== PE P-38:4 ==

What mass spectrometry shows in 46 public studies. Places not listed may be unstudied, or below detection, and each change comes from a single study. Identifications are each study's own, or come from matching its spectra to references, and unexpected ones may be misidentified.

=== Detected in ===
- blood plasma (Homo sapiens) — 10 studies
- blood serum (Homo sapiens) — 5 studies
- retina (Mus musculus) — 3 studies
- sciatic nerve (Mus musculus) — 3 studies
- Huh-7 Lok cells (Homo sapiens) — 2 studies
- kidney (Mus musculus) — 2 studies
- blood plasma (Mus musculus) — 2 studies
- liver (Mus musculus) — 2 studies
- eggs (Aedes albopictus) — 1 study
- SKOV3IP1 cells (Homo sapiens) — 1 study
- adipocytes (Homo sapiens) — 1 study
- Huh7 cells (Homo sapiens) — 1 study
- subcutaneous adipose tissue (Homo sapiens) — 1 study
- GSC 8-11 cells (Homo sapiens) — 1 study
- pancreatic cyst fluid (Homo sapiens) — 1 study
- skeletal muscle (Homo sapiens) — 1 study
- muscle (Homo sapiens) — 1 study
- liver (Homo sapiens) — 1 study
- BT-549 cells (Homo sapiens) — 1 study
- prostate (Homo sapiens) — 1 study
- 22Rv1 cells (Homo sapiens) — 1 study
- umbilical cord blood plasma (Homo sapiens) — 1 study
- cord blood plasma (Homo sapiens) — 1 study
- frontal cortex (Homo sapiens) — 1 study
- mammary epithelial stem-like cells (Homo sapiens) — 1 study
- embryonic fibroblasts (Mus musculus) — 1 study
- embryonic stem cells (Mus musculus) — 1 study
- induced pluripotent stem cells (Mus musculus) — 1 study
- dorsal root ganglion (Mus musculus) — 1 study
- macrophages (Mus musculus) — 1 study
- skeletal muscle (Mus musculus) — 1 study
- entorhinal cortex (Mus musculus) — 1 study
- primary visual cortex (Mus musculus) — 1 study
- cortical neurons (Mus musculus) — 1 study
- cerebral cortex (Mus musculus) — 1 study
- feces (Mus musculus) — 1 study
- blood plasma (Rattus norvegicus) — 1 study
- supraspinatus muscle (Rattus norvegicus) — 1 study
- distal colon (Rattus norvegicus) — 1 study
- colon (Rattus norvegicus) — 1 study
- intestinal neoplasm (Rattus norvegicus) — 1 study

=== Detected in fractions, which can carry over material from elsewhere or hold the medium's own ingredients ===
- blood plasma, HDL (Homo sapiens) — 1 study
- frontal cortex, extracellular vesicles (Homo sapiens) — 1 study
- gastrocnemius muscle, mitochondria (Rattus norvegicus) — 1 study

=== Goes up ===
- high-fat diet vs control diet, at 24 weeks — blood plasma of male C57BL/6 mice — 1.8x (n=8)
- secondary progressive MS vs benign MS — serum of patients with multiple sclerosis — 1.6x (n=13)
- 10 days after rotator cuff tear vs before tear — left supraspinatus muscle of rats — 2.2x (n=5)
- 30 days after rotator cuff tear vs before tear — left supraspinatus muscle of rats — 2.1x (n=5)
- 60 days after rotator cuff tear vs before tear — left supraspinatus muscle of rats — 2x (n=5)

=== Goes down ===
- diet reversal to 10% fat vs continued high-fat diet, at 24 weeks — blood plasma of male C57BL/6 mice — 1.7x (n=8)
- fish oil vs control — colon of rats — 1.7x (n=3)
- fish oil vs no fish oil, both with AOM — colon of rats — 1.7x (n=3)
- fish oil vs no fish oil, without tumor — distal colon of rats — 1.8x (n=3)
- fish oil vs no fish oil, with tumor — distal colon of rats — 2x (n=3)
- prostate cancer vs adjacent benign tissue — prostate tissue from prostate cancer patients — 1.7x (n=48)

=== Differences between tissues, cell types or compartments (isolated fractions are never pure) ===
- cord blood vs first trimester maternal plasma — Homo sapiens — 1.6x lower (n=44)